# FAM162A, Family with sequence similarity 162 member A in Gallus gallus

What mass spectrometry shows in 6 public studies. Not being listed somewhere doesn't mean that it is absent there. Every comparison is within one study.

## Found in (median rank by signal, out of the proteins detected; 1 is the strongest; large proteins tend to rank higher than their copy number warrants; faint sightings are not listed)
  liver: #780 of 3300 (2 studies, 710 to 860)
  chondrogenic micromass culture: #1300 of 5900 (1 study)
  DT40 cells: #2300 of 6100 (1 study)
  brain: #2400 of 6300 (1 study)
  midbrain: #2700 of 5800 (1 study)